DENND5A, DENN domain-containing protein 5A in Homo sapiens [Q6IQ26]

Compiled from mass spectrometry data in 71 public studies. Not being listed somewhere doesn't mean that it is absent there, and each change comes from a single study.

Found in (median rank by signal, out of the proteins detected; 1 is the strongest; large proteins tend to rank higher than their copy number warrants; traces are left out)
- CD34+ bone marrow cells  #60 of 4100 (1 study)
- hepatocyte spheroids  #410 of 3100 (1 study)
- gingival fibroblasts (Homo sapiens with Human alphaherpesvirus 1)  #950 of 5200 (1 study)
- peripheral blood leukemia cells  #1200 of 5600 (3 studies, 1200 to 3200)
- PSN1 cells  #2100 of 8900 (1 study)
- KCNR cells  #2900 of 8700 (1 study)
- MAST109 cells  #3000 of 8700 (1 study)
- D283 Med cells  #3300 of 9600 (1 study)
- Mast97 cells  #3200 of 8700 (1 study)
- germinal vesicle oocytes  #2600 of 6000 (1 study)
- peripheral blood AML blasts  #2500 of 5500 (1 study)
- IMR-90 cells  #3300 of 8500 (1 study)
- kidney tubular epithelial cells  #3500 of 9200 (1 study)
- white matter  #3200 of 6900 (1 study)
- brain  #2900 of 5500 (2 studies, 2600 to 3200)
- blastocyst  #3000 of 5800 (1 study)
- OVCAR-8 cells  #3300 of 6000 (1 study)
- mesenchymal stem cells  #3900 of 7500 (1 study)
- pleura  #3400 of 5500 (1 study)
- HMC3 cells  #4300 of 8200 (1 study)
- 2-cell embryo  #3800 of 6100 (1 study)
- lymphoma cell lines  #4700 of 9100 (1 study)
- MRC-5 cells  #3800 of 5900 (1 study)
- fibroblasts  #4300 of 7300 (1 study)
- fibroblasts (Homo sapiens with Murine respirovirus)  #4300 of 7300 (1 study)
- foreskin fibroblasts  #4800 of 8800 (1 study)
- MRC-5 cells (Homo sapiens with Simian adenovirus Y25 with Severe acute respiratory syndrome coronavirus 2)  #4000 of 5900 (1 study)
- TIG-3 cells  #4300 of 6700 (1 study)
- RC-K8 cells  #4700 of 7800 (1 study)
- A549 cells  #5000 of 8700 (2 studies, 3600 to 6400)
- induced pluripotent stem cells  #4900 of 7900 (1 study)
- MIA PaCa-2 cells  #4700 of 7000 (1 study)
- HT-1080 cells  #5500 of 8900 (1 study)
- HFFF-TERT fibroblasts (Homo sapiens with human cytomegalovirus)  #5000 of 7300 (1 study)
- glioma stem cells  #5400 of 8500 (2 studies, 4800 to 6100)
- iPSC-derived astrocytes (Homo sapiens with JC polyomavirus)  #5100 of 7600 (1 study)
- SK-MEL-28 cells  #6300 of 11000 (1 study)
- PANC-1 cells  #5600 of 8600 (1 study)
- prefrontal cortex  #5700 of 8500 (1 study)
- embryoid bodies  #5900 of 8900 (1 study)
- embryonic stem cells  #5900 of 8900 (1 study)
- iPSC-derived macrophages  #6300 of 9100 (1 study)
- HCT116 cells  #7200 of 11000 (1 study)

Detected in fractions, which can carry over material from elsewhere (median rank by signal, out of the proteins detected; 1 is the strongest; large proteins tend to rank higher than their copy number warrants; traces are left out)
- angular gyrus, sarkosyl-insoluble fraction  #750 of 4000 (1 study)

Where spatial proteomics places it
- cytosol (UniProt gives Golgi)  NCI-H2009 cells, NCI-H727 cells, SGBS preadipocytes

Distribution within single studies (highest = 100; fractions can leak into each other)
- MDA-MB-157 cells 100, BT-20 cells 60, HCC1143 cells 52, CAL-51 cells 51, down to MCF7 cells 35
- BT-549 cells 100, MDA-MB-231 cells 68, HCC2157 cells 67, SUM185PE cells 61, down to MDA-MB-453 cells 52
- foreskin fibroblasts 100, embryoid bodies 57, embryonic stem cells 53
- MOLT-14 cells 100, MOLT-13 cells 71, ALL-SIL cells 70, TALL-104 cells 65, down to PEER cells 16

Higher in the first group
- IFN-beta deltaS13 10x vs mock — human A549 lung epithelial cells carrying an ISG15-promoter Renilla reporter (AIR cells) — 1.6x (n=3)
- EBV infection (7 days) vs uninfected — primary B cells isolated from human peripheral blood and cultured — 1.4x (n=3)
- EBV infection (14 days) vs uninfected — primary B cells isolated from human peripheral blood and cultured — 1.5x (n=3)
- Ngn2-induced neurons (18 days) vs hiPSCs — human hiPSC-derived Ngn2-induced neurons vs human hiPSCs — 8.7x (n=2)
- day 2 vs day 0 of neuronal differentiation — H9 human embryonic stem cells differentiating into induced neurons by NGN2 induction — 1.5x (n=2)
- day 4 vs day 0 of neuronal differentiation — H9 human embryonic stem cells differentiating into induced neurons by NGN2 induction — 1.8x (n=2)
- day 6 vs day 0 of neuronal differentiation — H9 human embryonic stem cells differentiating into induced neurons by NGN2 induction — 2.2x (n=2)
- day 8 vs day 0 of neuronal differentiation — H9 human embryonic stem cells differentiating into induced neurons by NGN2 induction — 2.1x (n=2); this study has 2 more such comparisons
- day 14 of neuronal induction vs undifferentiated iPSCs — human iPSC-derived cells carrying doxycycline-inducible NGN2, cultured feeder-free — quantified only in Day 14 neurons (n=3)
- day 60 vs day 5 of maturation, cTnC D65A mutant — human iPSC-derived cardiomyocytes — 5.4x (n=3)
- LPS (6 h) vs unstimulated — human iPSC-derived macrophages (KOLF2 line) differentiated in culture — 1.6x (n=3)
- LPS (24 h) vs unstimulated — human iPSC-derived macrophages (KOLF2 line) differentiated in culture — 2x (n=3)
- day 3 of neuronal differentiation vs undifferentiated iPSCs — human KOLF2.1J iPSCs differentiated into neurons in culture — 1.9x (n=5)
- day 10 of neuronal differentiation vs undifferentiated iPSCs — human KOLF2.1J iPSCs differentiated into neurons in culture — 1.5x (n=5)
- day 21 of neuronal differentiation vs undifferentiated iPSCs — human KOLF2.1J iPSCs differentiated into neurons in culture — 1.5x (n=5)
- palbociclib (7 days) vs DMSO, in serum-containing medium — human MDA-MB-231 breast cancer cells — 7x (n=2)
- palbociclib (7 days) vs DMSO, serum-free medium for the last 24 h — human MDA-MB-231 breast cancer cells — 6.3x (n=3)
- IFN-γ (24 h) vs no IFN-γ, both with negative control siRNA — human NCI-H1944 lung adenocarcinoma cells — 1.5x (n=3)
- IFN-γ (24 h) vs no IFN-γ, both with PTP4A1 siRNA — human NCI-H1944 lung adenocarcinoma cells — 1.6x (n=3)
- day 3 vs day 0 of neuronal induction, 2D culture — human ReNcell neural stem cells differentiated into neurons — 2.1x (n=2)
- day 8 vs day 0 of neuronal induction, 2D culture — human ReNcell neural stem cells differentiated into neurons — 2.8x (n=2)
- day 18 vs day 0 of neuronal induction, 2D culture — human ReNcell neural stem cells differentiated into neurons — 2.9x (n=2)
- day 3 vs day 0 of neuronal induction, 3D culture — human ReNcell neural stem cells differentiated into neurons — 1.7x (n=2); this study has 2 more such comparisons

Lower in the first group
- HSV-1 infection 72 h vs 0 h — human gingival fibroblasts cultured in vitro — 1.7x (n=3)
- 5 µM FRB44 vs untreated — patient-derived GNS166 glioma stem cells cultured as adherent neural stem cell cultures — 1.5x (n=4)
- 5 µM FRB56 vs untreated — patient-derived GNS166 glioma stem cells cultured as adherent neural stem cell cultures — 1.8x (n=4)
- serum-free substitute vs fetal bovine serum at seeding, 1 week culture — 3D spheroids of primary human hepatocytes — 12x (n=4)
- DMAG-17 (3 days) vs untreated — proliferative early-passage human IMR90 lung fibroblasts — 3.3x (n=3)
- iPSC 201B7 vs parental dermal fibroblasts — human induced pluripotent stem cells 201B7 vs human dermal fibroblasts HDF1388 in culture — 6.1x (n=3)
- day 17 of differentiation vs day 0 — human induced pluripotent stem cells differentiated into keratinocytes in culture — 2x (n=5)
- differentiation day 1 (24 h) vs proliferating myoblasts (day -1) — immortalized human KM155C25 skeletal muscle satellite cells — 1.4x (n=3)
- differentiation day 4 (96 h) vs proliferating myoblasts (day -1) — immortalized human KM155C25 skeletal muscle satellite cells — 1.3x (n=3)
- JNJ-64619178 plus indisulam (96 h) vs DMSO — human PSN1 pancreatic cancer cells — 1.5x (n=8)
- 10 µM TBBPA vs DMSO (8 days) — in vitro differentiated human SGBS adipocytes — 2.2x (n=4)

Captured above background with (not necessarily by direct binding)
- FLAG-USP19 pull-down vs FLAG-MXRA8 pull-down — anti-FLAG pull-downs from human HEK293T cells — 2.7x (n=4)

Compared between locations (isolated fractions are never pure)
- foreskin fibroblasts vs HS980 embryonic stem cells — Homo sapiens — 1.9x higher (n=3)

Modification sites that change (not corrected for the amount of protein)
- S1085 phosphorylation (Q6IQ26): 10% serum (10 min) vs untreated — human cardiac myocytes (HCM) in culture — 2.1x lower (n=4)
- S1085 phosphorylation (Q6IQ26): 10% serum (10 min) vs untreated — human HaCaT cells — 13x lower (n=4)
- S1096 phosphorylation (Q6IQ26): cisplatin for 24 h vs untreated, V5-CT45 cells — human OVCAR5 ovarian cancer cells — 2.1x lower (n=4)
- S1096 phosphorylation (Q6IQ26): vvDD-IL2 vaccinia virus infection vs mock — human PANC-1 pancreatic carcinoma cells — 1.8x lower (n=4)
- S193 phosphorylation (Q6IQ26): HBSS starvation (1 h) vs fed DMEM — human A549 cells — 3.2x higher (n=6)
- S193 phosphorylation (Q6IQ26): RICTOR shRNA vs scrambled shRNA, both not irradiated — human ACHN kidney cancer cells with RICTOR shRNA vs human ACHN kidney cancer cells with scrambled shRNA — 2.6x lower (n=4)
- S193 phosphorylation (Q6IQ26): RICTOR shRNA vs scrambled shRNA, both after ionizing irradiation — human ACHN kidney cancer cells with RICTOR shRNA vs human ACHN kidney cancer cells with scrambled shRNA — 2.7x lower (n=4)
- S193 phosphorylation (Q6IQ26): VEGFA (5 min) vs untreated — human coronary artery endothelial cells in culture — 2.8x higher (n=4)
- S193 phosphorylation (Q6IQ26): VEGFA (15 min) vs untreated — human coronary artery endothelial cells in culture — 3.5x higher (n=4)
- S193 phosphorylation (Q6IQ26): 10% serum (10 min) vs untreated — human DLD-1 cells — 2.1x higher (n=4)
- S193 phosphorylation (Q6IQ26): 10% serum (10 min) vs untreated — human HaCaT cells — 5.1x higher (n=4)
- S193 phosphorylation (Q6IQ26): Salmonella infection (30 min) vs uninfected — human HCT116 cells — 2x higher (n=3)
- S193 phosphorylation (Q6IQ26): Salmonella infection (2 h) vs uninfected — human HCT116 cells — 1.8x higher (n=3)
- S193 phosphorylation (Q6IQ26): PIM3 overexpression vs control — human liver cancer cells — 1.7x higher (n=3)
- S193 phosphorylation (Q6IQ26): 10% serum (10 min) vs untreated — human ML-1 cells — 2.1x higher (n=4)
- S193 phosphorylation (Q6IQ26): brigatinib (2.5 µM, 24 h) vs untreated — human OVCAR-8 ovarian cancer cells — 2.2x lower (n=3)
- S193 phosphorylation (Q6IQ26): DYRK1A(WT)-SFB overexpression vs parental — human RPE-1 retinal pigment epithelial cells — 1.4x lower (n=4)
- S193 phosphorylation (Q6IQ26): kinase-dead DYRK1A(K188R)-SFB vs wild-type DYRK1A-SFB overexpression — human RPE-1 retinal pigment epithelial cells — 1.4x higher (n=4)
- S193 phosphorylation (Q6IQ26): 2 µM rosiglitazone vs solvent control — differentiated human SGBS adipocytes at day 12 — 1.6x higher (n=4)
- S193 phosphorylation (Q6IQ26): differentiated adipocytes (solvent) vs preadipocytes — differentiated human SGBS adipocytes at day 12 vs human SGBS preadipocytes — 4.7x lower (n=4)
- S193 phosphorylation (Q6IQ26): SCF (8 min) vs untreated — human skin-derived mast cells cultured from skin — quantified only in SCF 8 min (n=3)
- S836 phosphorylation (Q6IQ26): 10% serum (10 min) vs untreated — human ML-1 cells — 42x higher (n=4)
- S851 phosphorylation (Q6IQ26): 10% serum (10 min) vs untreated — human HaCaT cells — 4.1x higher (n=4)
- S851 phosphorylation (Q6IQ26): 10% serum (10 min) vs untreated — human MIA PaCa-2 cells — 2.2x higher (n=4)
- S851 phosphorylation (Q6IQ26): 2 µM rosiglitazone vs solvent control — differentiated human SGBS adipocytes at day 12 — 8.8x higher (n=4)
- S851 phosphorylation (Q6IQ26): differentiated adipocytes (solvent) vs preadipocytes — differentiated human SGBS adipocytes at day 12 vs human SGBS preadipocytes — 16x lower (n=4)
- S851 phosphorylation (Q6IQ26): additional 10% serum (10 min) vs untreated — human SU-DHL-4 cells — 1.6x lower (n=4)
- T1079 phosphorylation (Q6IQ26): CT45 siRNA vs control siRNA, untreated — human 59M ovarian cancer cells — 2.2x lower (n=4)
- T1079 phosphorylation (Q6IQ26): HBSS starvation (1 h) vs fed DMEM — human A549 cells — 1.6x higher (n=6)
- T1079 phosphorylation (Q6IQ26): 10% serum (10 min) vs untreated — human cardiac myocytes (HCM) in culture — 2.1x lower (n=4)
- T1079 phosphorylation (Q6IQ26): 10% serum (10 min) vs untreated — human HaCaT cells — 20x lower (n=4)
- T1079 phosphorylation (Q6IQ26): Salmonella infection (30 min) vs uninfected — human HCT116 cells — 2x lower (n=3)
- T1079 phosphorylation (Q6IQ26): Salmonella infection (2 h) vs uninfected — human HCT116 cells — 2.2x lower (n=3)
- T1079 phosphorylation (Q6IQ26): hypoxia and glucose deprivation vs normoxia and glucose-replete — human T24 bladder cancer cells — 2.3x lower (n=3)
- T1079 and/or S1085 phosphorylation (Q6IQ26): 2 µM rosiglitazone vs solvent control — differentiated human SGBS adipocytes at day 12 — 3x lower (n=4)
- T1079 and/or S1085 phosphorylation (Q6IQ26): differentiated adipocytes (solvent) vs preadipocytes — differentiated human SGBS adipocytes at day 12 vs human SGBS preadipocytes — 2.9x higher (n=4)
- T833 phosphorylation (Q6IQ26): 10% serum (10 min) vs untreated — human ML-1 cells — 9.6x higher (n=4)